**grxA, Glutaredoxin 1, Escherichia coli**

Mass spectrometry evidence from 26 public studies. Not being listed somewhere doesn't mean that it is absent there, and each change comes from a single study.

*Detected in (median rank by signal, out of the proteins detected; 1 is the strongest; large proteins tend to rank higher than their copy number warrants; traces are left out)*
* cultured cells (Escherichia coli with Escherichia virus T7); #1300 of 2700 (1 study)
* cultured cells; #1100 of 2000 (22 studies, middle half 920 to 1300)
* biofilm; #1700 of 2400 (1 study)

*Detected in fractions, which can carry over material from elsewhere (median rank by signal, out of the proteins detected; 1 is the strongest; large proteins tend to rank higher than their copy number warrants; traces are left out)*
* cultured cells, extracellular vesicles; #76 of 750 (1 study)

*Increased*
* fur ryhB double deletion vs wild type, aerobic growth — uropathogenic Escherichia coli CFT073 cells grown in MOPS glucose minimal medium — 1.7× (n=3)
* 90 min outgrowth vs stationary phase (0 min) — Escherichia coli K-12 cells growing in LB — 4.6× (n=2)
* sdsR deletion vs wild type — Escherichia coli K-12 MG1655 cells grown in Gutnick minimal medium and nitrogen-starved for 24 h — 1.5× (n=3)

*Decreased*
* hfq deletion vs wild type — Escherichia coli K-12 MG1655 cells grown in Gutnick minimal medium and nitrogen-starved for 24 h — 2.6× (n=3)
* tolC ybjP double deletion vs wild type, exponential phase — Escherichia coli BW25113 cells grown in Mueller Hinton broth, exponential phase — 1.6× (n=3)
* Resc4 expression vs natural metC expression — soluble fraction of E. coli delta metC cells grown in minimal medium to stationary phase — 1.6× (n=3)

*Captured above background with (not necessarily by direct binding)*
* DXPS-ABP 1 adduct pull-down vs biotin control — pull-downs from Escherichia coli MG1655 lysate with immobilized DXPS-ABP 1 adducts — quantified only in DXPS bait (n=3, technical repeats)

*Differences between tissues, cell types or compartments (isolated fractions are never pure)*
* outer membrane vesicles vs parent whole bacteria — Escherichia coli cultured cells — 41× higher (n=3)